**tabA, Toxin-antitoxin biofilm protein TabA in Escherichia coli**

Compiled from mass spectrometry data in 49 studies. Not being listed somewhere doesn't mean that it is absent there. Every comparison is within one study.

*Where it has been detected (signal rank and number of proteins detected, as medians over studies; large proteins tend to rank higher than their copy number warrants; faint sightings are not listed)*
- cultured cells (Escherichia coli with Escherichia virus T7)  #410 of 2700 (1 study)
- cultured cells  #450 of 1800 (43 studies, middle half 200 to 900)
- biofilm  #660 of 2100 (2 studies, 120 to 1200)
- cultured cells (Escherichia coli with Escherichia phage hildybeyeler)  #1500 of 2400 (1 study)

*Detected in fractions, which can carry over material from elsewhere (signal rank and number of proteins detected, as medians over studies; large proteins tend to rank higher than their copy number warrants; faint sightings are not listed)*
- cultured cells, soluble fraction  #56 of 2100 (1 study)
- cultured cells, insoluble fraction  #120 of 2100 (1 study)

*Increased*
- early stationary phase vs exponential phase [Escherichia coli K-12 DH5α cells grown in M9LB medium]: 1.5x (n=3)

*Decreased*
- aerobic vs anaerobic growth, wild type [uropathogenic Escherichia coli CFT073 cells grown in MOPS glucose minimal medium]: 20x (n=3)
- fur deletion vs wild type, aerobic growth [Escherichia coli K-12 MG1655 cells grown in MOPS glucose minimal medium]: 1.8x (n=3)
- 90 min outgrowth vs stationary phase (0 min) [Escherichia coli K-12 cells growing in LB]: 4.3x (n=2)
- nitroxoline-resistant mutant M7 vs wild type [Escherichia coli ATCC 25922 grown to early stationary phase in Mueller-Hinton broth]: 2x (n=4)
- strain LY177 vs strain BW25113, both in glucose [Escherichia coli cells grown in M9 minimal medium]: 14x (n=3)
- glucose plus casamino acids vs glucose only, strain LY177 [Escherichia coli cells grown in M9 minimal medium]: 1.7x (n=3)